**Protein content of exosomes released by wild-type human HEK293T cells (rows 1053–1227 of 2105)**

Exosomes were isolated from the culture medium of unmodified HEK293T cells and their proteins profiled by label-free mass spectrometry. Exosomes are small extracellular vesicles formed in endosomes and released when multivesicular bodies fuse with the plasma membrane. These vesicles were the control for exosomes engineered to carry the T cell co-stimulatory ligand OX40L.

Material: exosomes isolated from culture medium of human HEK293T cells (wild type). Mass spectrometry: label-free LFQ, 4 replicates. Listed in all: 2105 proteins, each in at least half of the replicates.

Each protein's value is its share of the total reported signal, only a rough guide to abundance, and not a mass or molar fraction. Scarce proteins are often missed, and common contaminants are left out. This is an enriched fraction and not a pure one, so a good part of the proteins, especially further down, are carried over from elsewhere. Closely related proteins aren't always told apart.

1053. Glycogen synthase kinase-3 beta (GSK3B) [58 ppm, known location: cytoplasm and nucleus]
1054. Frizzled-2 (FZD2) [58 ppm, known location: membrane and cell membrane]
1055. Metalloreductase STEAP3 (STEAP3) [57 ppm, known location: endosome membrane]
1056. Transmembrane 9 superfamily member 4 (TM9SF4) [57 ppm, known location: membrane and Golgi]
1057. Actin-related protein 2/3 complex subunit 4 (ARPC4) [57 ppm, known location: cytoplasm and cytoskeleton]
1058. TAR DNA-binding protein 43 (TARDBP) [57 ppm, known location: nucleus and cytoplasm]
1059. PHD finger-like domain-containing protein 5A (PHF5A) [57 ppm, known location: nucleus]
1060. Protein kinase C-binding protein NELL2 (NELL2) [57 ppm, known location: secreted]
1061. Bone morphogenetic protein 1 (BMP1) [57 ppm, known location: Golgi and secreted]
1062. Prolyl 4-hydroxylase subunit alpha-1 (P4HA1) [56 ppm, known location: endoplasmic reticulum]
1063. Lysosome-associated membrane glycoprotein 1 (LAMP1) [56 ppm, known location: lysosome and endosome membrane]
1064. Receptor-type tyrosine-protein phosphatase gamma (PTPRG) [56 ppm, known location: membrane]
1065. Cellular tumor antigen p53 (TP53) [56 ppm, known location: cytoplasm and nucleus]
1066. Splicing factor 3A subunit 1 (SF3A1) [56 ppm, known location: nucleus]
1067. Protein-L-isoaspartate(D-aspartate) O-methyltransferase (PCMT1) [56 ppm, known location: cytoplasm and cytosol]
1068. Metal transporter CNNM3 (CNNM3) [56 ppm, known location: cell membrane]
1069. Reticulon-3 (RTN3) [55 ppm, known location: endoplasmic reticulum and Golgi]
1070. Pyrroline-5-carboxylate reductase 3 (PYCR3) [55 ppm, known location: cytoplasm]
1071. Nucleolar protein 56 (NOP56) [55 ppm, known location: nucleus and nucleolus]
1072. Deoxynucleoside triphosphate triphosphohydrolase SAMHD1 (SAMHD1) [55 ppm, known location: nucleus and chromosome]
1073. Transaldolase (TALDO1) [55 ppm, known location: nucleus and cytoplasm]
1074. Type 1 phosphatidylinositol 4,5-bisphosphate 4-phosphatase (PIP4P1) [55 ppm, known location: late endosome membrane and lysosome]
1075. Abl interactor 1 (ABI1) [55 ppm, known location: cytoplasm and nucleus]
1076. Helicase MOV-10 (MOV10) [55 ppm, known location: cytoplasm and p-body]
1077. Syntaxin-binding protein 2 (STXBP2) [55 ppm]
1078. Heterogeneous nuclear ribonucleoprotein U-like protein 2 (HNRNPUL2) [55 ppm, known location: nucleus]
1079. Myosin-14 (MYH14) [54 ppm]
1080. ATP-binding cassette sub-family F member 2 (ABCF2) [54 ppm]
1081. Putative RNA-binding protein Luc7-like 1 (LUC7L) [54 ppm]
1082. Elongation factor 1-beta (EEF1B2) [54 ppm, found in 3 of 4]
1083. Collagen alpha-1(IV) chain (COL4A1) [54 ppm, known location: secreted and extracellular space]
1084. Collagen alpha-1(XIV) chain (COL14A1) [54 ppm, known location: secreted and extracellular space]
1085. Ubiquitin thioesterase OTUB1 (OTUB1) [54 ppm, known location: cytoplasm]
1086. Exportin-7 (XPO7) [54 ppm, known location: cytoplasm and nucleus]
1087. Translation machinery-associated protein 7 (TMA7) [54 ppm]
1088. Sorting nexin-6 (SNX6) [54 ppm, known location: early endosome and early endosome membrane]
1089. Secretory carrier-associated membrane protein 4 (SCAMP4) [54 ppm, known location: membrane]
1090. Membrane cofactor protein (CD46) [54 ppm, known location: cytoplasmic vesicle and secretory vesicle]
1091. Cysteine-rich and transmembrane domain-containing protein 1 (CYSTM1) [53 ppm, known location: membrane]
1092. Fibroblast growth factor receptor-like 1 (FGFRL1) [53 ppm, known location: membrane]
1093. Adenylosuccinate lyase (ADSL) [53 ppm]
1094. Alpha-soluble NSF attachment protein (NAPA) [53 ppm, known location: cell membrane]
1095. Filamin-B (FLNB) [53 ppm, known location: cytoplasm and cell cortex]
1096. Protein transport protein Sec23A (SEC23A) [53 ppm, known location: cytoplasmic vesicle and copii-coated vesicle membrane]
1097. Guanine nucleotide-binding protein-like 3 (GNL3) [53 ppm, known location: nucleus and nucleolus]
1098. Factor VII-activating protease (HABP2) [53 ppm, found in 3 of 4, known location: secreted]
1099. Gamma-aminobutyric acid receptor-associated protein-like 2 (GABARAPL2) [53 ppm, known location: cytoplasmic vesicle and autophagosome]
1100. Cytoplasmic FMR1-interacting protein 2 (CYFIP2) [52 ppm, known location: cytoplasm and nucleus]
1101. Tetraspanin-18 (TSPAN18) [52 ppm, known location: membrane]
1102. Atlastin-2 (ATL2) [52 ppm, known location: endoplasmic reticulum]
1103. Small ribosomal subunit protein uS14 (RPS29) [52 ppm, found in 3 of 4, known location: cytoplasm and cytosol]
1104. MOB kinase activator 1A (MOB1A/MOB1B) [52 ppm]
1105. Clustered mitochondria protein homolog (CLUH) [52 ppm, known location: cytoplasm and cytoplasmic granule]
1106. Contactin-1 (CNTN1) [52 ppm, known location: cell membrane]
1107. Neurogenic locus notch homolog protein 1 (NOTCH1) [52 ppm, known location: cell membrane and late endosome membrane]
1108. Choline transporter-like protein 2 (SLC44A2) [52 ppm, known location: cell membrane and mitochondrion]
1109. Syntaxin-binding protein 1 (STXBP1) [52 ppm, known location: cytoplasm and cytosol]
1110. Ephrin type-A receptor 4 (EPHA4) [51 ppm, known location: cell membrane and cell projection]
1111. PDZ domain-containing protein GIPC1 (GIPC1) [51 ppm, known location: cytoplasm and membrane]
1112. AP-2 complex subunit alpha-1 (AP2A1) [51 ppm, known location: cell membrane and membrane]
1113. Heterogeneous nuclear ribonucleoprotein D0 (HNRNPD) [51 ppm, known location: nucleus and cytoplasm]
1114. Glycogen synthase kinase-3 alpha (GSK3A) [51 ppm]
1115. Torsin-1B (TOR1B) [51 ppm, known location: endoplasmic reticulum and nucleus]
1116. Hsp90 co-chaperone Cdc37 (CDC37) [51 ppm, known location: cytoplasm]
1117. CD109 antigen (CD109) [51 ppm, known location: cell membrane]
1118. C-terminal-binding protein 2 (CTBP2) [51 ppm, found in 3 of 4, known location: nucleus and synapse]
1119. Endothelin-converting enzyme 1 (ECE1) [51 ppm, known location: cell membrane]
1120. Cationic amino acid transporter 2 (SLC7A2) [51 ppm, known location: cell membrane]
1121. Phosphorylase b kinase regulatory subunit alpha, skeletal muscle isoform (PHKA1) [51 ppm, known location: cell membrane]
1122. Ribose-phosphate pyrophosphokinase 1 (PRPS1) [51 ppm]
1123. Cell surface hyaluronidase CEMIP2 (CEMIP2) [50 ppm, known location: cell membrane]
1124. Copper-transporting ATPase 1 (ATP7A) [50 ppm, known location: Golgi and cell membrane]
1125. Peptidyl-prolyl cis-trans isomerase NIMA-interacting 4 (PIN4) [50 ppm, known location: nucleus and nucleolus]
1126. Sodium- and chloride-dependent creatine transporter 1 (SLC6A8) [50 ppm, known location: cell membrane and apical cell membrane]
1127. Amyloid beta precursor like protein 2 (APLP2) [50 ppm, known location: cell membrane and nucleus]
1128. MHC class I polypeptide-related sequence A (MICA) [50 ppm, known location: cell membrane and cytoplasm]
1129. Mannosyl-oligosaccharide 1,2-alpha-mannosidase IA (MAN1A1) [50 ppm, known location: Golgi]
1130. DNA-directed RNA polymerase III subunit RPC1 (POLR3A) [50 ppm, known location: nucleus and cytoplasm]
1131. Tissue-type plasminogen activator (PLAT) [49 ppm, known location: secreted and extracellular space]
1132. Serine/arginine-rich splicing factor 6 (SRSF6) [49 ppm, known location: nucleus]
1133. Cytoplasmic dynein 2 heavy chain 1 (DYNC2H1) [49 ppm, known location: cytoplasm and cytoskeleton]
1134. Eukaryotic translation initiation factor 6 (EIF6) [49 ppm, known location: cytoplasm and nucleus]
1135. Protein ZNRD2 (ZNRD2) [49 ppm, known location: cytoplasm]
1136. Ephrin type-B receptor 2 (EPHB2) [49 ppm, found in 3 of 4, known location: cell membrane and cell projection]
1137. Dual E2 ubiquitin-conjugating enzyme/E3 ubiquitin-protein ligase BIRC6 (BIRC6) [49 ppm, known location: Golgi and endosome]
1138. H(+)/Cl(-) exchange transporter 3 (CLCN3) [49 ppm, known location: early endosome membrane and late endosome membrane]
1139. Uncharacterized protein C11orf98 (C11orf98) [49 ppm]
1140. Histone deacetylase 1 (HDAC1) [49 ppm, known location: nucleus]
1141. Complement C3 (C3) [49 ppm, found in 3 of 4, known location: secreted and cell surface]
1142. Lysosomal acid glucosylceramidase (GBA1) [48 ppm, known location: lysosome]
1143. E3 ubiquitin-protein ligase HERC2 (HERC2) [48 ppm, known location: cytoplasm and cytoskeleton]
1144. Serine/threonine-protein phosphatase 4 catalytic subunit (PPP4C) [48 ppm, known location: cytoplasm and nucleus]
1145. Cystine/glutamate transporter (SLC7A11) [48 ppm, known location: cell membrane and cell projection]
1146. Xaa-Arg dipeptidase (PM20D2) [48 ppm]
1147. Transmembrane emp24 domain-containing protein 2 (TMED2) [48 ppm, known location: cytoplasmic vesicle membrane and cytoplasmic vesicle]
1148. Programmed cell death protein 5 (PDCD5) [48 ppm]
1149. Vacuolar protein-sorting-associated protein 36 (VPS36) [47 ppm, known location: cytoplasm and endosome]
1150. Farnesyl pyrophosphate synthase (FDPS) [47 ppm, known location: cytoplasm]
1151. UBAP1-MVB12-associated (UMA)-domain containing protein 1 (UMAD1) [47 ppm]
1152. CD320 antigen (CD320) [47 ppm, known location: cell membrane]
1153. Protein tyrosine phosphatase type IVA 2 (PTP4A2) [46 ppm, known location: cell membrane and early endosome]
1154. Cleavage and polyadenylation specificity factor subunit 1 (CPSF1) [46 ppm, known location: nucleus and nucleoplasm]
1155. Testican-3 (SPOCK3) [46 ppm, known location: secreted and extracellular space]
1156. Ubiquitin-like modifier-activating enzyme 5 (UBA5) [46 ppm, known location: cytoplasm and nucleus]
1157. Obg-like ATPase 1 (OLA1) [46 ppm, known location: cytoplasm and nucleus]
1158. Adenosine 5'-monophosphoramidase HINT1 (HINT1) [46 ppm, known location: cytoplasm and nucleus]
1159. Alpha-N-acetylglucosaminidase (NAGLU) [46 ppm, known location: lysosome]
1160. Proton-coupled zinc antiporter SLC30A1 (SLC30A1) [46 ppm, known location: cell membrane and basolateral cell membrane]
1161. Sodium/myo-inositol cotransporter (SLC5A3) [46 ppm, found in 3 of 4, known location: apical cell membrane and basolateral cell membrane]
1162. TIR domain-containing adapter molecule 2 (TICAM2/TMED7) [46 ppm, known location: cytoplasm and Golgi]
1163. Pre-mRNA-splicing factor ATP-dependent RNA helicase DHX16 (DHX16) [46 ppm, known location: nucleus and nucleoplasm]
1164. Transmembrane emp24 domain-containing protein 9 (TMED9) [46 ppm, known location: endoplasmic reticulum and Golgi]
1165. Protein Niban 2 (NIBAN2) [45 ppm, known location: cytoplasm and cytosol]
1166. V-type proton ATPase subunit H (ATP6V1H) [45 ppm, known location: cytoplasmic vesicle and clathrin-coated vesicle membrane]
1167. Multidrug resistance-associated protein 1 (ABCC1) [45 ppm, known location: cell membrane and basolateral cell membrane]
1168. Replication protein A 14 kDa subunit (RPA3) [45 ppm, known location: nucleus]
1169. Uridine 5'-monophosphate synthase (UMPS) [45 ppm]
1170. Profilin-2 (PFN2) [45 ppm, known location: cytoplasm and cytoskeleton]
1171. Serine hydroxymethyltransferase, cytosolic (SHMT1) [45 ppm, known location: cytoplasm]
1172. Galactokinase (GALK1) [45 ppm]
1173. SHC SH2 domain-binding protein 1 (SHCBP1) [45 ppm, known location: midbody and cytoplasm]
1174. CDC42 small effector protein 1 (CDC42SE1) [45 ppm, known location: cytoplasm and cytoskeleton]
1175. Mitochondrial-processing peptidase subunit alpha (PMPCA) [45 ppm, known location: mitochondrion]
1176. Phosphoenolpyruvate carboxykinase [GTP], mitochondrial (PCK2) [45 ppm, known location: mitochondrion]
1177. Sodium-dependent multivitamin transporter (SLC5A6) [45 ppm, known location: cell membrane and apical cell membrane]
1178. Striatin-3 (STRN3) [44 ppm, known location: cytoplasm and membrane]
1179. Proprotein convertase subtilisin/kexin type 6 (PCSK6) [44 ppm, known location: secreted and endoplasmic reticulum]
1180. Histone H1.10 (H1-10) [44 ppm, known location: nucleus and chromosome]
1181. Polypeptide N-acetylgalactosaminyltransferase 2 (GALNT2) [44 ppm, known location: Golgi and secreted]
1182. Serine/threonine-protein phosphatase 6 catalytic subunit (PPP6C) [44 ppm, known location: mitochondrion and cytoplasm]
1183. ADP-ribosylation factor 5 (ARF5) [44 ppm, known location: Golgi and cytoplasm]
1184. Coiled-coil domain-containing protein 50 (CCDC50) [44 ppm, known location: cytoplasm]
1185. Proton-transporting V-type ATPase complex assembly regulator TMEM9 (TMEM9) [44 ppm, found in 3 of 4, known location: lysosome and late endosome membrane]
1186. Coiled-coil and C2 domain-containing protein 1A (CC2D1A) [44 ppm, known location: cytoplasm and nucleus]
1187. Nuclear transport factor 2 (NUTF2) [44 ppm, known location: cytoplasm and cytosol]
1188. Sorting nexin-27 (SNX27) [44 ppm, known location: early endosome membrane and cytoplasm]
1189. Ribosomal protein eL42-like (RPL36AL) [44 ppm, found in 3 of 4, known location: cytoplasm]
1190. Neuritin (NRN1) [43 ppm, known location: cell membrane and synapse]
1191. Transmembrane protein 106B (TMEM106B) [43 ppm, known location: late endosome membrane and lysosome]
1192. Protein FAM171A1 (FAM171A1) [43 ppm, known location: cell membrane]
1193. GTP-binding protein 4 (GTPBP4) [43 ppm, known location: nucleus and nucleolus]
1194. Mannose-1-phosphate guanylyltransferase catalytic subunit beta (GMPPB) [43 ppm, known location: cytoplasm]
1195. TIP41-like protein (TIPRL) [43 ppm, known location: cytoplasm]
1196. Beta-galactosidase (GLB1) [43 ppm, known location: lysosome and cytoplasm]
1197. Synaptogyrin-2 (SYNGR2) [43 ppm, known location: cytoplasmic vesicle membrane and cytoplasmic vesicle]
1198. Rho-related GTP-binding protein RhoC (RHOC) [43 ppm, found in 3 of 4, known location: cell membrane and cleavage furrow]
1199. Syntaxin-6 (STX6) [43 ppm, found in 3 of 4, known location: Golgi and recycling endosome membrane]
1200. Serine/threonine-protein kinase MARK2 (MARK2) [43 ppm, known location: cell membrane and cytoplasm]
1201. UL16-binding protein 3 (ULBP3) [43 ppm, known location: cell membrane]
1202. Tumor necrosis factor receptor superfamily member 10B (TNFRSF10B) [42 ppm, known location: membrane]
1203. Argininosuccinate synthase (ASS1) [42 ppm, known location: cytoplasm and cytosol]
1204. Ras-related protein R-Ras (RRAS) [42 ppm, known location: cell membrane]
1205. Neuroplastin (NPTN) [42 ppm, known location: cell membrane and postsynaptic density]
1206. Probable ATP-dependent RNA helicase DDX6 (DDX6) [42 ppm, known location: cytoplasm and p-body]
1207. Tubulin-folding cofactor B (TBCB) [42 ppm, known location: cytoplasm and cytoskeleton]
1208. Vacuolar protein sorting-associated protein 37D (VPS37D) [42 ppm, known location: late endosome membrane]
1209. Ephrin-B2 (EFNB2) [42 ppm, known location: cell membrane and cell junction]
1210. Platelet-activating factor acetylhydrolase IB subunit beta (PAFAH1B1) [42 ppm, known location: cytoplasm and cytoskeleton]
1211. SWI/SNF complex subunit SMARCC1 (SMARCC1) [42 ppm, known location: nucleus and cytoplasm]
1212. FACT complex subunit SSRP1 (SSRP1) [42 ppm, known location: nucleus and nucleolus]
1213. Rho-associated protein kinase 1 (ROCK1) [41 ppm, known location: cytoplasm and cytoskeleton]
1214. Reticulon-4 receptor-like 2 (RTN4RL2) [41 ppm, known location: cell membrane and membrane raft]
1215. Small VCP/p97-interacting protein (SVIP) [41 ppm, known location: membrane and smooth endoplasmic reticulum membrane]
1216. Eukaryotic translation initiation factor 3 subunit M (EIF3M) [41 ppm, known location: cytoplasm]
1217. Charged multivesicular body protein 4A (CHMP4A) [41 ppm]
1218. Cullin-1 (CUL1) [41 ppm]
1219. Sodium-dependent neutral amino acid transporter B(0)AT2 (SLC6A15) [41 ppm, known location: membrane]
1220. Transmembrane protein 192 (TMEM192) [41 ppm, found in 3 of 4, known location: lysosome and late endosome]
1221. cAMP-dependent protein kinase type I-alpha regulatory subunit (PRKAR1A) [41 ppm, known location: cell membrane]
1222. Transmembrane protein 59 (TMEM59) [41 ppm, known location: late endosome membrane and lysosome]
1223. Ras-related protein Rab-22A (RAB22A) [41 ppm, known location: endosome membrane and cell membrane]
1224. Cytoplasmic aconitate hydratase (ACO1) [41 ppm, found in 3 of 4, known location: cytoplasm and cytosol]
1225. Ataxin-10 (ATXN10) [41 ppm, known location: cytoplasm and perinuclear region]
1226. Zinc finger ZZ-type and EF-hand domain-containing protein 1 (ZZEF1) [40 ppm]
1227. Eukaryotic translation initiation factor 4 gamma 1 (EIF4G1) [40 ppm, known location: cytoplasm and nucleus]